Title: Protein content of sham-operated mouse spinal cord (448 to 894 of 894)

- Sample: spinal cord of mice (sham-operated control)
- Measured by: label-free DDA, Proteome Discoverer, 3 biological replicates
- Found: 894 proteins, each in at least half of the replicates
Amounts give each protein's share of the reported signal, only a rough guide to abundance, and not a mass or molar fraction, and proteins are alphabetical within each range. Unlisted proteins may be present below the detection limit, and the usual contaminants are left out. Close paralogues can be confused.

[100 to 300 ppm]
- Actr3 Actin-related protein 3
- Add2 Beta-adducin
- Apoe Apolipoprotein E
- Atp2b1 Plasma membrane calcium-transporting ATPase 1
- Atp6v0d1 V-type proton ATPase subunit d 1
- Bcat1 Branched-chain-amino-acid aminotransferase, cytosolic
- Cadm4 Cell adhesion molecule 4
- Cand1 Cullin-associated NEDD8-dissociated protein 1
- Canx Calnexin
- Cisd1 CDGSH iron-sulfur domain-containing protein 1
- Cltb Clathrin light chain B
- Cotl1 Coactosin-like protein
- Cryab Alpha-crystallin B chain
- Ctsd Cathepsin D
- Cyb5r3 NADH-cytochrome b5 reductase 3
- Cyrib CYFIP-related Rac1 interactor B
- Dsp Desmoplakin
- Etfdh Electron transfer flavoprotein-ubiquinone oxidoreductase, mitochondrial
- Gja1 Gap junction alpha-1 protein
- Glod4 Glyoxalase domain-containing protein 4
- Gpd1 Glycerol-3-phosphate dehydrogenase [NAD(+)], cytoplasmic
- Grhpr Glyoxylate reductase/hydroxypyruvate reductase
- Gstm5 Glutathione S-transferase Mu 5
- Hapln2 Hyaluronan and proteoglycan link protein 2
- Hibadh 3-hydroxyisobutyrate dehydrogenase, mitochondrial
- Idh2 Isocitrate dehydrogenase [NADP], mitochondrial
- Lasp1 LIM and SH3 domain protein 1
- Ndufb3 NADH dehydrogenase [ubiquinone] 1 beta subcomplex subunit 3
- Nras GTPase NRas
- Palm Paralemmin-1
- Phf24 PHD finger protein 24
- Psma3 Proteasome subunit alpha type-3
- Psma5 Proteasome subunit alpha type-5
- Psmb6 Proteasome subunit beta type-6
- Rpl4 Large ribosomal subunit protein uL4
- Rpl7a Large ribosomal subunit protein eL8
- Rps2 Small ribosomal subunit protein uS5
- Rps3 Small ribosomal subunit protein uS3
- Scrn1 Secernin-1
- Sh3bgrl3 SH3 domain-binding glutamic acid-rich-like protein 3
- Slc17a6 Vesicular glutamate transporter 2
- Spr Sepiapterin reductase
- Vat1l Synaptic vesicle membrane protein VAT-1 homolog-like

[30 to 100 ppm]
- Aak1 AP2-associated protein kinase 1
- Acadm Medium-chain specific acyl-CoA dehydrogenase, mitochondrial
- Acads Short-chain specific acyl-CoA dehydrogenase, mitochondrial
- Acadvl Very long-chain specific acyl-CoA dehydrogenase, mitochondrial
- Acan Aggrecan core protein
- Acat2 Acetyl-CoA acetyltransferase, cytosolic
- Acot13 Acyl-coenzyme A thioesterase 13
- Acp1 Low molecular weight phosphotyrosine protein phosphatase
- Acsbg1 Long-chain-fatty-acid--CoA ligase ACSBG1
- Acsf2 Medium-chain acyl-CoA ligase ACSF2, mitochondrial
- Actn4 Alpha-actinin-4
- Actr2 Actin-related protein 2
- Adss1 Adenylosuccinate synthetase isozyme 1
- Ahcy Adenosylhomocysteinase
- Aifm1 Apoptosis-inducing factor 1, mitochondrial
- Ak3 GTP:AMP phosphotransferase AK3, mitochondrial
- Akr7a2 Aflatoxin B1 aldehyde reductase member 2
- Aldh1a1 Aldehyde dehydrogenase 1A1
- Aldh7a1 Alpha-aminoadipic semialdehyde dehydrogenase
- Aldh9a1 4-trimethylaminobutyraldehyde dehydrogenase
- Amph Amphiphysin
- Ank3 Ankyrin-3
- Anp32c Putative acidic leucine-rich nuclear phosphoprotein 32 family member C
- Ap1b1 AP-1 complex subunit beta-1
- Apoa1 Apolipoprotein A-I
- Apoo MICOS complex subunit Mic26
- Aqp4 Aquaporin-4
- Arl8b ADP-ribosylation factor-like protein 8B
- Arpc4 Actin-related protein 2/3 complex subunit 4
- Aspa Aspartoacylase
- Asrgl1 Isoaspartyl peptidase/L-asparaginase
- Atp2b4 Plasma membrane calcium-transporting ATPase 4
- Atp5mg ATP synthase F(0) complex subunit g, mitochondrial
- Auh Methylglutaconyl-CoA hydratase, mitochondrial
- Bag3 BAG family molecular chaperone regulator 3
- Bdh1 D-beta-hydroxybutyrate dehydrogenase, mitochondrial
- Blvra Biliverdin reductase A
- Blvrb Flavin reductase (NADPH)
- C3 Complement C3
- Ca14 Carbonic anhydrase 14
- Cadm3 Cell adhesion molecule 3
- Camk2a Calcium/calmodulin-dependent protein kinase type II subunit alpha
- Camk2g Calcium/calmodulin-dependent protein kinase type II subunit gamma
- Capn2 Calpain-2 catalytic subunit
- Cd44 CD44 antigen
- Cd82 CD82 antigen
- Cend1 Cell cycle exit and neuronal differentiation protein 1
- Chchd3 MICOS complex subunit Mic19
- Chmp4b Charged multivesicular body protein 4b
- Cntn2 Contactin-2
- Col1a1 Collagen alpha-1(I) chain
- Cops4 COP9 signalosome complex subunit 4
- Coro1a Coronin-1A
- Cox7a2 Cytochrome c oxidase subunit 7A2, mitochondrial
- Cox7a2l Cytochrome c oxidase subunit 7A2-like, mitochondrial
- Cp Ceruloplasmin
- Cpne6 Copine-6
- Ctbp1 C-terminal-binding protein 1
- Ctnnb1 Catenin beta-1
- Cttn Src substrate cortactin
- Dbn1 Drebrin
- Dcn Decorin
- Dctn1 Dynactin subunit 1
- Ddx17 Probable ATP-dependent RNA helicase DDX17
- Ddx39b Spliceosome RNA helicase Ddx39b
- Decr1 2,4-dienoyl-CoA reductase [(3E)-enoyl-CoA-producing], mitochondrial
- Dnm1l Dynamin-1-like protein
- Dpysl4 Dihydropyrimidinase-related protein 4
- Dtd1 D-aminoacyl-tRNA deacylase 1
- Dync1i1 Cytoplasmic dynein 1 intermediate chain 1
- Eef1b Elongation factor 1-beta
- Ehd1 EH domain-containing protein 1
- Eif2s1 Eukaryotic translation initiation factor 2 subunit 1
- Eif3c Eukaryotic translation initiation factor 3 subunit C
- Epb41l1 Band 4.1-like protein 1
- Fabp4 Fatty acid-binding protein, adipocyte
- Fabp7 Fatty acid-binding protein, brain
- Fah Fumarylacetoacetase
- Fgb Fibrinogen beta chain
- Fgg Fibrinogen gamma chain
- Fis1 Mitochondrial fission 1 protein
- Fkbp1a Peptidyl-prolyl cis-trans isomerase FKBP1A
- Flna Filamin-A
- Flot1 Flotillin-1
- Flot2 Flotillin-2
- Fth1 Ferritin heavy chain
- Gdap1 Ganglioside-induced differentiation-associated protein 1
- Glo1 Lactoylglutathione lyase
- Gls Glutaminase kidney isoform, mitochondrial
- Gltp Glycolipid transfer protein
- Gna13 Guanine nucleotide-binding protein subunit alpha-13
- Gnai1 Guanine nucleotide-binding protein G(i) subunit alpha-1
- Gnaq Guanine nucleotide-binding protein G(q) subunit alpha
- Gnas Guanine nucleotide-binding protein G(s) subunit alpha isoforms short
- Gsta4 Glutathione S-transferase A4
- Hacd3 Very-long-chain (3R)-3-hydroxyacyl-CoA dehydratase 3
- Hars1 Histidine--tRNA ligase, cytoplasmic
- Hcn2 Potassium/sodium hyperpolarization-activated cyclic nucleotide-gated channel 2
- Hint2 Adenosine 5'-monophosphoramidase HINT2
- Hmgb1 High mobility group protein B1
- Hnrnpa1 Heterogeneous nuclear ribonucleoprotein A1
- Hnrnpc Heterogeneous nuclear ribonucleoproteins C1/C2
- Hnrnpd Heterogeneous nuclear ribonucleoprotein D0
- Hpx Hemopexin
- Hspg2 Basement membrane-specific heparan sulfate proteoglycan core protein
- Hyou1 Hypoxia up-regulated protein 1
- Jam3 Junctional adhesion molecule C
- Kcnab2 Voltage-gated potassium channel subunit beta-2
- Kcnc3 Voltage-gated potassium channel KCNC3
- Kcnj10 ATP-sensitive inward rectifier potassium channel 10
- Khsrp Far upstream element-binding protein 2
- Kif21a Kinesin-like protein KIF21A
- Kif5a Kinesin heavy chain isoform 5A
- Kif5b Kinesin-1 heavy chain
- Lamp1 Lysosome-associated membrane glycoprotein 1
- Lancl1 Glutathione S-transferase LANCL1
- Lck Proto-oncogene tyrosine-protein kinase LCK
- Lcp1 Plastin-2
- Letm1 Mitochondrial proton/calcium exchanger protein
- Lgals1 Galectin-1
- Lgi1 Leucine-rich glioma-inactivated protein 1
- Lmnb1 Lamin-B1
- Macroh2a1 Core histone macro-H2A.1
- Map1lc3a Microtubule-associated protein 1 light chain 3 alpha
- Mapre2 Microtubule-associated protein RP/EB family member 2
- Mapre3 Microtubule-associated protein RP/EB family member 3
- Me1 NADP-dependent malic enzyme
- Mthfd1 C-1-tetrahydrofolate synthase, cytoplasmic
- Myh1 Myosin-1
- Myl11 Myosin regulatory light chain 11
- Myo1d Unconventional myosin-Id
- Myo5a Unconventional myosin-Va
- Nap1l1 Nucleosome assembly protein 1-like 1
- Napa Alpha-soluble NSF attachment protein
- Ncan Neurocan core protein
- Ncl Nucleolin
- Ndrg4 Protein NDRG4
- Ndufa5 NADH dehydrogenase [ubiquinone] 1 alpha subcomplex subunit 5
- Ndufa6 NADH dehydrogenase [ubiquinone] 1 alpha subcomplex subunit 6
- Ndufa7 NADH dehydrogenase [ubiquinone] 1 alpha subcomplex subunit 7
- Ndufa8 NADH dehydrogenase [ubiquinone] 1 alpha subcomplex subunit 8
- Ndufb4 NADH dehydrogenase [ubiquinone] 1 beta subcomplex subunit 4
- Ndufb5 NADH dehydrogenase [ubiquinone] 1 beta subcomplex subunit 5, mitochondrial
- Ndufc2 NADH dehydrogenase [ubiquinone] 1 subunit C2
- Ndufs4 NADH dehydrogenase [ubiquinone] iron-sulfur protein 4, mitochondrial
- Ndufs7 NADH dehydrogenase [ubiquinone] iron-sulfur protein 7, mitochondrial
- Ndufv2 NADH dehydrogenase [ubiquinone] flavoprotein 2, mitochondrial
- Nedd8 Ubiquitin-like protein NEDD8
- Nherf1 Na(+)/H(+) exchange regulatory cofactor NHE-RF1
- Nme2 Nucleoside diphosphate kinase B
- Nnt NAD(P) transhydrogenase, mitochondrial
- Npm1 Nucleophosmin
- Nrcam Neuronal cell adhesion molecule
- Nsfl1c NSFL1 cofactor p47
- Nt5c 5'(3')-deoxyribonucleotidase, cytosolic type
- Ntm Neurotrimin
- Ogn Mimecan
- Otub1 Ubiquitin thioesterase OTUB1
- Pabpc1 Polyadenylate-binding protein 1
- Pafah1b1 Platelet-activating factor acetylhydrolase IB subunit beta
- Pcbp1 Poly(rC)-binding protein 1
- Pcmt1 Protein-L-isoaspartate(D-aspartate) O-methyltransferase
- Pcp4 Calmodulin regulator protein PCP4
- Pdcd6ip Programmed cell death 6-interacting protein
- Pdhx Pyruvate dehydrogenase protein X component, mitochondrial
- Pea15 Astrocytic phosphoprotein PEA-15
- Pfdn2 Prefoldin subunit 2
- Pgp Glycerol-3-phosphate phosphatase
- Pgrmc1 Membrane-associated progesterone receptor component 1
- Pin1 Peptidyl-prolyl cis-trans isomerase NIMA-interacting 1
- Pitpna Phosphatidylinositol transfer protein alpha isoform
- Pnp Purine nucleoside phosphorylase
- Ppa1 Inorganic pyrophosphatase
- Ppp1cb Serine/threonine-protein phosphatase PP1-beta catalytic subunit
- Prelp Prolargin
- Prkar2b cAMP-dependent protein kinase type II-beta regulatory subunit
- Prkcsh Glucosidase 2 subunit beta
- Psma4 Proteasome subunit alpha type-4
- Psmb1 Proteasome subunit beta type-1
- Psmc1 26S proteasome regulatory subunit 4
- Psmc4 26S proteasome regulatory subunit 6B
- Psmd14 26S proteasome non-ATPase regulatory subunit 14
- Psmd2 26S proteasome non-ATPase regulatory subunit 2
- Rab18 Ras-related protein Rab-18
- Rab1b Ras-related protein Rab-1B
- Rab2a Ras-related protein Rab-2A
- Rab5c Ras-related protein Rab-5C
- Rab6a Ras-related protein Rab-6A
- Rab6b Ras-related protein Rab-6B
- Rab7a Ras-related protein Rab-7a
- Rack1 Small ribosomal subunit protein RACK1
- Rbm3 RNA-binding protein 3
- Rhoa Transforming protein RhoA
- Rhob Rho-related GTP-binding protein RhoB
- Rph3a Rabphilin-3A
- Rpl11 Large ribosomal subunit protein uL5
- Rpl13a Large ribosomal subunit protein uL13
- Rpl15 Large ribosomal subunit protein eL15
- Rpl23a Large ribosomal subunit protein uL23
- Rpl3 Large ribosomal subunit protein uL3
- Rpl7 Large ribosomal subunit protein uL30
- Rpl8 Large ribosomal subunit protein uL2
- Rpn1 Dolichyl-diphosphooligosaccharide--protein glycosyltransferase subunit 1
- Rps14 Small ribosomal subunit protein uS11
- Rps15 Small ribosomal subunit protein uS19
- Rps18 Small ribosomal subunit protein uS13
- Rps24 Small ribosomal subunit protein eS24
- Rps25 Small ribosomal subunit protein eS25
- Rps26 Small ribosomal subunit protein eS26
- Rps4x Small ribosomal subunit protein eS4
- Rps7 Small ribosomal subunit protein eS7
- Rps8 Small ribosomal subunit protein eS8
- Rtn3 Reticulon-3
- Sacm1l Phosphatidylinositol-3-phosphatase SAC1
- Sars1 Serine--tRNA ligase, cytoplasmic
- Scamp1 Secretory carrier-associated membrane protein 1
- Sccpdh Saccharopine dehydrogenase-like oxidoreductase
- Selenbp2 Selenium-binding protein 2
- Septin3 Neuronal-specific septin-3
- Septin4 Septin-4
- Septin6 Septin-6
- Septin9 Septin-9
- Serpina1d Alpha-1-antitrypsin 1-4
- Serpinb1b Leukocyte elastase inhibitor B
- Serpinb6 Serpin B6
- Sfpq Splicing factor, proline- and glutamine-rich
- Sh3glb2 Endophilin-B2
- Slc12a2 Solute carrier family 12 member 2
- Slc25a11 Mitochondrial 2-oxoglutarate/malate carrier protein
- Slc25a18 Mitochondrial glutamate carrier 2
- Slc32a1 Vesicular inhibitory amino acid transporter
- Slc6a5 Sodium- and chloride-dependent glycine transporter 2
- Snx3 Sorting nexin-3
- Srsf1 Serine/arginine-rich splicing factor 1
- Srsf2 Serine/arginine-rich splicing factor 2
- Srsf3 Serine/arginine-rich splicing factor 3
- Suclg1 Succinate--CoA ligase [ADP/GDP-forming] subunit alpha, mitochondrial
- Sv2c Synaptic vesicle glycoprotein 2C
- Svip Small VCP/p97-interacting protein
- Syngr1 Synaptogyrin-1
- Syt1 Synaptotagmin-1
- Tagln2 Transgelin-2
- Tceal5 Transcription elongation factor A protein-like 5
- Tecr Very-long-chain enoyl-CoA reductase
- Tmod2 Tropomodulin-2
- Tollip Toll-interacting protein
- Tpm3 Tropomyosin alpha-3 chain
- Tpt1 Translationally-controlled tumor protein
- Txnl1 Thioredoxin-like protein 1
- Ubqln1 Ubiquilin-1
- Ugp2 UTP--glucose-1-phosphate uridylyltransferase
- Vps35 Vacuolar protein sorting-associated protein 35
- Vwa5a von Willebrand factor A domain-containing protein 5A
- Wars1 Tryptophan--tRNA ligase, cytoplasmic
- Yars1 Tyrosine--tRNA ligase, cytoplasmic

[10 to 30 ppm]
- Abhd12 Lysophosphatidylserine lipase ABHD12
- Acyp1 Acylphosphatase-1
- Add3 Gamma-adducin
- Adss2 Adenylosuccinate synthetase isozyme 2
- Ahsa1 Activator of 90 kDa heat shock protein ATPase homolog 1
- Akr1b7 Aldo-keto reductase family 1 member B7
- Alg2 Alpha-1,3/1,6-mannosyltransferase ALG2
- Ap2a2 AP-2 complex subunit alpha-2
- Ap3b2 AP-3 complex subunit beta-2
- Apob Apolipoprotein B-100
- Arf4 ADP-ribosylation factor 4
- Arl8a ADP-ribosylation factor-like protein 8A
- Atic Bifunctional purine biosynthesis protein ATIC
- Atp2a1 Sarcoplasmic/endoplasmic reticulum calcium ATPase 1
- Atp6v1g2 V-type proton ATPase subunit G 2
- Bsn Protein bassoon
- Cacna2d1 Voltage-dependent calcium channel subunit alpha-2/delta-1
- Cars1 Cysteine--tRNA ligase, cytoplasmic
- Caskin1 Caskin-1
- Cbr3 Carbonyl reductase [NADPH] 3
- Cd47 Leukocyte surface antigen CD47
- Cdk5 Cyclin-dependent kinase 5
- Ces1c Carboxylesterase 1C
- Chchd6 MICOS complex subunit Mic25
- Chmp3 Charged multivesicular body protein 3
- Clu Clusterin
- Clybl Citramalyl-CoA lyase, mitochondrial
- Cnn3 Calponin-3
- Cnrip1 CB1 cannabinoid receptor-interacting protein 1
- Coro1b Coronin-1B
- Csnk2a1 Casein kinase II subunit alpha
- Cst3 Cystatin-C
- Dars1 Aspartate--tRNA ligase, cytoplasmic
- Ddx1 ATP-dependent RNA helicase DDX1
- Ddx5 Probable ATP-dependent RNA helicase DDX5
- Dnaja2 DnaJ homolog subfamily A member 2
- Dnm2 Dynamin-2
- Dpp6 A-type potassium channel modulatory protein DPP6
- Dync1li1 Cytoplasmic dynein 1 light intermediate chain 1
- Eno3 Beta-enolase
- Entpd2 Ectonucleoside triphosphate diphosphohydrolase 2
- Eprs1 Bifunctional glutamate/proline--tRNA ligase
- Erp29 Endoplasmic reticulum resident protein 29
- Fmnl2 Formin-like protein 2
- Fmod Fibromodulin
- Ftl1 Ferritin light chain 1
- Ganab Neutral alpha-glucosidase AB
- Gdpd1 Lysophospholipase D GDPD1
- Get3 ATPase GET3
- Gna11 Guanine nucleotide-binding protein subunit alpha-11
- H1-5 Histone H1.5
- Hadh Hydroxyacyl-coenzyme A dehydrogenase, mitochondrial
- Hapln4 Hyaluronan and proteoglycan link protein 4
- Hexb Beta-hexosaminidase subunit beta
- Hnrnpdl Heterogeneous nuclear ribonucleoprotein D-like
- Hnrnpl Heterogeneous nuclear ribonucleoprotein L
- Hras GTPase HRas
- Hsd17b12 Very-long-chain 3-oxoacyl-CoA reductase
- Hsd17b4 Peroxisomal multifunctional enzyme type 2
- Hspa1l Heat shock 70 kDa protein 1-like
- Hspa2 Heat shock-related 70 kDa protein 2
- Itgb1 Integrin beta-1
- Itih3 Inter-alpha-trypsin inhibitor heavy chain H3
- Itih4 Inter alpha-trypsin inhibitor, heavy chain 4
- Kif5c Kinesin heavy chain isoform 5C
- Lamc1 Laminin subunit gamma-1
- Lin7c Protein lin-7 homolog C
- Lmnb2 Lamin-B2
- Lyz2 Lysozyme C-2
- Maoa Amine oxidase [flavin-containing] A
- Maob Amine oxidase [flavin-containing] B
- Map7d1 MAP7 domain-containing protein 1
- Mapk1 Mitogen-activated protein kinase 1
- Marcks Myristoylated alanine-rich C-kinase substrate
- Mlf2 Myeloid leukemia factor 2
- Mtch1 Mitochondrial carrier homolog 1
- Mtcl3 Microtubule cross-linking factor 3
- Myl1 Myosin light chain 1/3, skeletal muscle isoform
- Myo18a Unconventional myosin-XVIIIa
- Nap1l4 Nucleosome assembly protein 1-like 4
- Nckap1 Nck-associated protein 1
- Nebl LIM zinc-binding domain-containing Nebulette
- Nid1 Nidogen-1
- Nova1 RNA-binding protein Nova-1
- Nudc Nuclear migration protein nudC
- Opa1 Dynamin-like GTPase OPA1, mitochondrial
- Pcbp2 Poly(rC)-binding protein 2
- Pdia4 Protein disulfide-isomerase A4
- Pfdn1 Prefoldin subunit 1
- Pgam2 Phosphoglycerate mutase 2
- Phb2 Prohibitin-2
- Pls3 Plastin-3
- Ppib Peptidyl-prolyl cis-trans isomerase B
- Ppid Peptidyl-prolyl cis-trans isomerase D
- Ppme1 Protein phosphatase methylesterase 1
- Ppp1r7 Protein phosphatase 1 regulatory subunit 7
- Ppp2r2a Serine/threonine-protein phosphatase 2A 55 kDa regulatory subunit B alpha isoform
- Praf2 PRA1 family protein 2
- Prkar2a cAMP-dependent protein kinase type II-alpha regulatory subunit
- Prps1 Ribose-phosphate pyrophosphokinase 1
- Prxl2a Peroxiredoxin-like 2A
- Psap Prosaposin
- Psmb4 Proteasome subunit beta type-4
- Ptpn11 Tyrosine-protein phosphatase non-receptor type 11
- Rars1 Arginine--tRNA ligase, cytoplasmic
- Rnh1 Ribonuclease inhibitor
- Rpl19 Large ribosomal subunit protein eL19
- Rpl27 Large ribosomal subunit protein eL27
- Rpl5 Large ribosomal subunit protein uL18
- Rplp0 Large ribosomal subunit protein uL10
- Rps11 Small ribosomal subunit protein uS17
- Rras2 Ras-related protein R-Ras2
- Rtn1 Reticulon-1
- Sec22b Vesicle-trafficking protein SEC22b
- Septin11 Septin-11
- Serpina3n Serine protease inhibitor A3N
- Sirpa Tyrosine-protein phosphatase non-receptor type substrate 1
- Slc16a1 Monocarboxylate transporter 1
- Sri Sorcin
- Srsf7 Serine/arginine-rich splicing factor 7
- Stard10 START domain-containing protein 10
- Stoml2 Stomatin-like protein 2, mitochondrial
- Suclg2 Succinate--CoA ligase [GDP-forming] subunit beta, mitochondrial
- Tagln Transgelin
- Tardbp TAR DNA-binding protein 43
- Tjp2 Tight junction protein 2
- Tln2 Talin-2
- Ttr Transthyretin
- Usp14 Ubiquitin carboxyl-terminal hydrolase 14

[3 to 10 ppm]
- Apod Apolipoprotein D
- App Amyloid-beta precursor protein
- Clic1 Chloride intracellular channel protein 1
- Cse1l Exportin-2
- Eml2 Echinoderm microtubule-associated protein-like 2
- F2 Prothrombin
- Gc Vitamin D-binding protein
- Ighm Immunoglobulin heavy constant mu
- Jup Junction plakoglobin
- Kng1 Kininogen-1
- Myh14 Myosin-14
- Myh8 Myosin-8
- Ppp1ca Serine/threonine-protein phosphatase PP1-alpha catalytic subunit
- Ranbp1 Ran-specific GTPase-activating protein
- Serpina1b Alpha-1-antitrypsin 1-2
- Tpm2 Tropomyosin beta chain
- Vapa Vesicle-associated membrane protein-associated protein A

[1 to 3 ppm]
- Dhrs1 Dehydrogenase/reductase SDR family member 1
- Ltf Lactotransferrin

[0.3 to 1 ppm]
- Ezr Ezrin